Sco1 (Protein SCO1 homolog, mitochondrial) in Mus musculus

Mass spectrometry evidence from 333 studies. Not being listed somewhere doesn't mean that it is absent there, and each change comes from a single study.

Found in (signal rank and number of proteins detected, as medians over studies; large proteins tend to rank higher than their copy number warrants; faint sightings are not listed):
- kidney tubules — rank 670 of 6100 (2 studies, 630 to 720)
- cardiomyocytes — rank 830 of 3900 (2 studies, 640 to 1000)
- left ventricle — rank 1100 of 4800 (5 studies, 840 to 3000)
- gastric epithelial cells — rank 1100 of 4400 (1 study)
- small intestine epithelium — rank 1200 of 4900 (1 study)
- right ventricle — rank 1300 of 4900 (3 studies, 1100 to 3100)
- heart left ventricle — rank 1300 of 4600 (4 studies, 1100 to 2200)
- colon epithelial cells — rank 1400 of 5800 (4 studies, 1100 to 3200)
- pancreas — rank 1700 of 7400 (2 studies, 1300 to 2000)
- muscle-tendon junction — rank 1200 of 3400 (1 study)
- cancer-associated fibroblasts — rank 1500 of 5500 (1 study)
- adipose tissue — rank 1600 of 6500 (1 study)
- brown adipose tissue — rank 1400 of 4700 (7 studies, 940 to 2400)
- heart infarct border zone — rank 1200 of 2900 (1 study)
- intestinal epithelial cells — rank 1800 of 7300 (1 study)
- heart — rank 1400 of 3800 (28 studies, middle half 1100 to 1600)
- pancreatic cancer cells — rank 1900 of 7100 (1 study)
- hepatocytes — rank 1600 of 5300 (4 studies, 1300 to 2900)
- tendon — rank 1400 of 3600 (1 study)
- skeletal muscle fibers — rank 970 of 1800 (1 study)
- large intestine — rank 1900 of 7300 (1 study)
- gonadal adipose tissue — rank 1900 of 6400 (1 study)
- blastocyst — rank 1700 of 5200 (2 studies, 1100 to 2200)
- oocytes — rank 1600 of 4700 (2 studies, 1200 to 2100)
- sperm — rank 1500 of 3800 (2 studies, 1300 to 1700)
- intestine — rank 2200 of 7800 (2 studies, 2000 to 2400)
- soleus muscle — rank 1700 of 4600 (4 studies, 1400 to 2100)
- Pfa1 cells — rank 1600 of 4100 (1 study)
- N9 microglia — rank 2100 of 6300 (1 study)
- oocytes and preimplantation embryos — rank 1300 of 2600 (1 study)
- osteoclasts — rank 1600 of 3400 (1 study)
- hippocampal neurons — rank 2400 of 8000 (1 study)
- colon epithelium (Mus musculus with Citrobacter rodentium) — rank 2200 of 6300 (1 study)
- Hepa 1-6 cells — rank 2400 of 7800 (1 study)
- Purkinje cells — rank 1400 of 2600 (1 study)
- late 2-cell embryo — rank 2000 of 5200 (2 studies)
- colon — rank 2500 of 7500 (5 studies, 890 to 4100)
- pancreatic epithelial cells — rank 2100 of 5400 (1 study)
- kidney — rank 2200 of 5500 (16 studies, middle half 1900 to 2700)
- liver-recruited macrophages — rank 2000 of 4600 (1 study)
- primary hepatocytes — rank 2100 of 4900 (2 studies, 1800 to 2400)
- cecum — rank 1900 of 4200 (1 study)
- late 1-cell embryo — rank 2200 of 5200 (2 studies, 2000 to 2300)
- aorta — rank 2100 of 4800 (1 study)
- liver — rank 2200 of 5200 (60 studies, middle half 1800 to 2700)
- spinal cord stem cell cultures — rank 2700 of 7700 (1 study)
- MII oocytes — rank 2200 of 5200 (2 studies)
- subcutaneous white adipose tissue — rank 2600 of 7100 (2 studies, 1800 to 3400)
- subcutaneous adipose tissue — rank 2900 of 8700 (1 study)
- immortalized bone marrow-derived macrophages — rank 2400 of 5600 (2 studies, 2300 to 2400)
- morula — rank 2100 of 4300 (2 studies, 2000 to 2200)
- left atrium — rank 2300 of 5300 (2 studies, 1500 to 3200)
- Y1 cells — rank 1900 of 3400 (1 study)
- stomach — rank 2800 of 7700 (3 studies, 2000 to 3000)
- visceral adipose tissue — rank 3000 of 8700 (1 study)
- pluripotent stem cells — rank 2800 of 7000 (1 study)
- jejunum — rank 2900 of 7600 (2 studies, 2000 to 3800)
- RAW264.7 cells — rank 2300 of 4500 (2 studies, 1500 to 3000)
- hippocampus — rank 2500 of 5400 (12 studies, middle half 2300 to 3100)
- BMA3.1A7 cells — rank 2500 of 5500 (1 study)
- proximal colon — rank 2700 of 5900 (1 study)
- NSC-34 cells — rank 2800 of 6300 (1 study)
- Neuro-2a cells — rank 3000 of 7200 (2 studies, 1600 to 4500)
- cerebellum — rank 2200 of 3600 (3 studies, 2000 to 2500)
- right atrium — rank 2700 of 5500 (2 studies, 1500 to 3800)
- quadriceps muscle — rank 2500 of 4700 (2 studies, 2300 to 2700)
- prefrontal cortex — rank 2900 of 6400 (1 study)
- J774A.1 cells — rank 2800 of 5900 (1 study)
- thoracic aorta — rank 3300 of 7900 (1 study)
- gastrocnemius muscle — rank 2600 of 4700 (2 studies, 2300 to 2800)
- spinal cord — rank 2700 of 5300 (2 studies, 1800 to 3600)
- liver sinusoidal endothelial cells — rank 3100 of 6500 (1 study)
- ventral tegmental area — rank 2200 of 3200 (1 study)
- Th17 cells — rank 3000 of 6000 (1 study)
- striatum — rank 3400 of 7800 (3 studies, 2900 to 3700)
- distal colon — rank 3000 of 6000 (1 study)
- skeletal muscle — rank 2600 of 4600 (5 studies, 1400 to 3100)
- ileum — rank 3000 of 6100 (1 study)
- bone marrow-derived macrophages — rank 3000 of 5600 (4 studies, 2100 to 4200)
- frontal cortex — rank 2600 of 4200 (1 study)
- brain — rank 3300 of 6700 (17 studies, middle half 2900 to 3800)
- activated splenocytes — rank 2800 of 5000 (1 study)
- small cell lung cancer cells — rank 3000 of 5700 (1 study)
- cerebral cortex — rank 3200 of 6500 (8 studies, middle half 2900 to 3600)
- IMG microglial cells — rank 3500 of 7700 (2 studies, 3200 to 3900)
- circle of Willis — rank 2500 of 4000 (1 study)
- embryonic stem cells — rank 2800 of 4800 (13 studies, middle half 2300 to 3100)
- cortical astrocytes — rank 3300 of 6500 (1 study)
- cortical cultures — rank 2700 of 4200 (1 study)
- marginal zone B cells — rank 2900 of 4900 (1 study)
- splenic marginal zone B cells — rank 2900 of 4900 (1 study)
- CD4+ T cells — rank 3500 of 7100 (3 studies, 3200 to 4900)
- pelvis — rank 3300 of 6100 (1 study)
- CD8+ T cells — rank 3400 of 6600 (9 studies, middle half 2500 to 3900)
- pancreatic islets — rank 3800 of 8400 (3 studies, 3500 to 5800)
- LM3 cells — rank 3200 of 5800 (1 study)
- gastruloids — rank 3000 of 5000 (1 study)
- hypothalamus — rank 3600 of 7100 (3 studies, 2800 to 4900)
- forebrain — rank 3700 of 7600 (1 study)
- BV-2 cells — rank 3300 of 6200 (3 studies, 1500 to 4000)
- dorsal root ganglion — rank 4000 of 8800 (2 studies, 3700 to 4300)
- small intestine — rank 3300 of 6000 (2 studies, 3200 to 3500)
- LLC cells — rank 3200 of 5500 (1 study)
- B16 cells — rank 3200 of 5600 (1 study)
- primary myoblasts — rank 3100 of 5000 (2 studies, 2600 to 3500)
- ML-1 cells — rank 3700 of 7100 (1 study)
- pancreatic cancer organoids — rank 3100 of 5100 (1 study)
- calvaria — rank 2900 of 4600 (1 study)
- sciatic nerve — rank 3700 of 7200 (3 studies, 3500 to 5000)
- NIH-3T3 cells — rank 3700 of 6800 (1 study)
- hematopoietic progenitor cells — rank 3600 of 6600 (1 study)
- lung — rank 3800 of 7400 (8 studies, middle half 3200 to 4000)
- Ba/F3 cells — rank 3400 of 5700 (1 study)
- MutuDC cells — rank 3300 of 5200 (1 study)
- epididymal white adipose tissue — rank 3500 of 6100 (2 studies, 3400 to 3700)
- brain endothelial cells — rank 3400 of 5500 (1 study)
- astrocytes — rank 3800 of 6800 (2 studies, 2600 to 5100)
- thalamus — rank 4400 of 8800 (1 study)
- intestinal organoids — rank 3400 of 5300 (2 studies, 2800 to 4000)
- tenocytes — rank 3700 of 6200 (1 study)
- neural retina — rank 3400 of 5300 (1 study)
- diaphragm — rank 3700 of 6100 (1 study)
- embryonic cerebral cortex — rank 3700 of 6200 (2 studies, 3300 to 4100)
- dentate gyrus — rank 3300 of 4700 (1 study)
- spleen — rank 4100 of 7400 (4 studies, 2100 to 4500)
- Th2 cells — rank 4100 of 7200 (2 studies, 3100 to 5000)
- retina — rank 3700 of 6100 (3 studies, 2700 to 4700)
- primary neurons — rank 4600 of 9200 (1 study)
- embryonic fibroblasts — rank 4000 of 6900 (10 studies, middle half 3000 to 4600)
- B cells — rank 3500 of 5200 (2 studies, 2300 to 4600)
- spermatocytes — rank 4100 of 7000 (1 study)
- microglia — rank 4200 of 7200 (4 studies, 2900 to 4900)
- blood progenitor cells — rank 4500 of 8300 (1 study)
- MH22a cells — rank 3900 of 6300 (1 study)
- anterior presomitic mesoderm — rank 4300 of 7500 (1 study)
- somites — rank 4300 of 7500 (1 study)
- fibroblasts — rank 4400 of 7900 (1 study)
- bone marrow — rank 4400 of 7600 (2 studies, 3800 to 4900)
- spinal cord macrophages — rank 4600 of 8400 (1 study)
- lymph node T cells — rank 4300 of 7000 (1 study)
- gonadal white adipocytes — rank 4500 of 7600 (1 study)
- lung fibroblasts — rank 4400 of 7100 (1 study)
- posterior presomitic mesoderm — rank 4500 of 7400 (1 study)
- kidney glomerulus — rank 4900 of 8800 (1 study)
- cardiac outflow tract — rank 4200 of 6200 (1 study)
- hepatoma cells — rank 4900 of 8600 (1 study)
- testis — rank 4600 of 7200 (3 studies, 910 to 4800)
- cortical neurons — rank 4700 of 7300 (2 studies, 4100 to 5300)
- bone marrow inflammatory monocytes — rank 4600 of 6700 (1 study)
- T cells — rank 4900 of 7400 (1 study)

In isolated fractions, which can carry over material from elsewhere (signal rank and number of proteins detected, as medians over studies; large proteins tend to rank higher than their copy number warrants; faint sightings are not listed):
- embryonic stem cells, cell surface — rank 290 of 1000 (1 study)
- heart, mitochondria — rank 420 of 1600 (2 studies, 340 to 500)
- heart, membranes — rank 670 of 3800 (2 studies, 610 to 730)
- brown adipose tissue, mitochondria — rank 820 of 2900 (2 studies, 410 to 1200)
- liver, nuclear extract — rank 1700 of 6500 (1 study)
- embryonic stem cells, nucleus — rank 1900 of 6700 (1 study)

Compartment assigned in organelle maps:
- mitochondrion — E14TG2a cells

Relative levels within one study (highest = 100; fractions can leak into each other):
- heart mitochondria 100, brown adipose tissue mitochondria 73, liver mitochondria 41, kidney mitochondria 38
- kidney 100, lung 36, spleen 15
- BV-2 cells 100, microglia 29, cultured microglia 23
- heart 100, subcutaneous white adipose tissue 51, liver 47, large intestine 46, down to spleen 20

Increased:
- B cells purified from lymph nodes of adult C57BL/6 mice; anti-CD40 + IL-4 (40 h) vs naive: 1.9-fold (n=3)
- single pre-implantation mouse embryos; FOXO inhibitor vs none, both with L-carnitine under mTOR inhibitor for 5 days: 1.5-fold (n=5)
- brain of C57BL/6J mice; 4 weeks vs 1 week of age: 1.9-fold (n=9)
- primary CD4+ T cells from mice transduced with an empty vector; CD3/CD28 activation for 48 h vs non-stimulated, empty vector: 1.7-fold (n=4)
- CD8+ T cells from wild-type mice; CD3/CD28 stimulation for 48 h vs not stimulated, Foxk1 knockout: 1.6-fold (n=4)
- mouse embryonic fibroblasts and early iPSC colonies during reprogramming with Yamanaka factors; day 3 vs day 0 of reprogramming, CYLD-deficient: 1.9-fold (n=3)
- gastrocnemius muscle of adult male mice; COX10 knockout vs wild type: 1.9-fold (n=3)
- kidney of C57BL/6J mice; 4 weeks vs 1 week of age: 1.8-fold (n=10)
- liver of male C57BL/6 mice; NPLC0393 vs no NPLC0393, both with CCl4: 1.4-fold (n=3)
- MutuDC dendritic cell line from mouse; CpG vs mock: 1.6-fold (n=3)
- cultured NG2-positive pericytes from mouse skin; siRNA knockdown vs negative control siRNA: 1.6-fold (n=3)
- primary hepatocytes isolated from liver of adult male C57BL/6NTac mice and 2D-cultured vs liver of adult male C57BL/6NTac mice; 24 h 2D culture of primary hepatocytes vs whole liver: 1.9-fold (n=8)
- sorted male germ cells from mouse testis; early diplotene vs late pachytene spermatocytes: 1.5-fold (n=3)
- subcutaneous white adipose tissue of male C57BL/6J mice; cold (5 °C) vs thermoneutral (30 °C), 3 weeks: 2.8-fold (n=5)
- in vitro polarised CD4+ T cells from spleen and lymph nodes of mice; pathogenic Th2 (TSLP + anti-GITR) vs classical Th2 polarisation, in HDAC1 knockout cells: 1.4-fold (n=4)
- white adipose tissue of mice; 5% protein vs 20% protein diet, both high-carbohydrate, wild type: 2-fold (n=4)

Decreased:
- B cells purified from lymph nodes of adult C57BL/6 mice; anti-IgM (40 h) vs naive: 2.4-fold (n=3)
- EpCAM+ colonic epithelial cells sorted from distal colon of C57BL/6 mice; wild-type C. rodentium-attached cells (6 dpi) vs uninfected: 1.3-fold (n=3)
- EpCAM+ colonic epithelial cells sorted from distal colon of C57BL/6 mice; CRM12 C. rodentium-attached cells (6 dpi) vs uninfected: 1.4-fold (n=3)
- in vitro activated cytotoxic T lymphocytes from mouse, maintained in IL-2; Usp30 knockout vs wild type, IL-2 maintained: 3.5-fold (n=4)
- in vitro activated cytotoxic T lymphocytes from mouse, maintained in IL-2; Usp30 knockout vs wild type, both restimulated with anti-CD3 for 4.5 h: 3.9-fold (n=4)
- in vitro activated cytotoxic T lymphocytes from mouse, maintained in IL-2; Usp30 knockout vs wild type, both restimulated with anti-CD3 for 4.5 h plus cycloheximide: 5.4-fold (n=4)
- mouse embryonic stem cells (E14TG2a) differentiated towards epiblast-like cells; 48 h of epiblast-like cell induction vs untreated: 1.5-fold (n=4)
- mouse embryonic stem cells (E14TG2a) differentiated towards epiblast-like cells; 72 h of epiblast-like cell induction vs untreated: 1.5-fold (n=4)
- epiblast-like cells differentiated for 48 h from mouse J1 embryonic stem cells vs naive mouse J1 embryonic stem cells cultured in 2i/LIF; epiblast-like cells (48 h differentiation) vs naive embryonic stem cells, both wild type: 1.6-fold (n=3)
- mouse embryonic stem cell-derived gastruloids; 72 h vs 0 h: 1.6-fold (n=3)
- mouse embryonic stem cell-derived gastruloids; 120 h vs 0 h: 1.6-fold (n=3)
- hearts of 26-day-old Bud23 fl/fl mice; Bud23 knockout (Mck-Cre) vs Cre-negative littermate control: 1.5-fold (n=3)
- heart tissue of mice; heterozygous Chchd10 mutant knock-in vs wild type: 1.5-fold (n=4)
- liver of male C57BL/6 mice; CCl4 vs olive oil control: 1.5-fold (n=3)
- mouse RAW264.7 macrophage cells; heat stress vs control: 1.6-fold (n=3)
- right ventricle of mice; Pkp2 conditional knockout vs control: 1.4-fold (n=5)
- sorted male germ cells from mouse testis; round spermatids vs late diplotene spermatocytes: 1.6-fold (n=3)

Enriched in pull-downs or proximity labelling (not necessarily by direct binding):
- anti-FLAG pull-downs from crude mitochondria of liver of 13-week-old mice; Tfam-FLAG vs wild-type anti-FLAG pull-down, low-salt buffer: quantified only in FLAG low salt (n=4)

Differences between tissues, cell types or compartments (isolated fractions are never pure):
- Mus musculus; kidney vs brain: 1.3-fold higher (n=2)
- Mus musculus nuclear extract; kidney vs liver, ZT4: 1.8-fold lower (n=3)
- Mus musculus mitochondria; liver vs heart: 2.4-fold lower (n=5)
- Mus musculus; liver vs brain: 1.3-fold higher (n=2)
- Mus musculus; lung vs kidney: 2.9-fold lower (n=3)
- Mus musculus nuclear extract; lung vs liver, ZT10: 2.6-fold lower (n=3)
- mouse neural stem cells; nucleus vs cytosol: 1.9-fold higher (n=4)
- Mus musculus; thymus vs spleen: quantified only in spleen (n=3)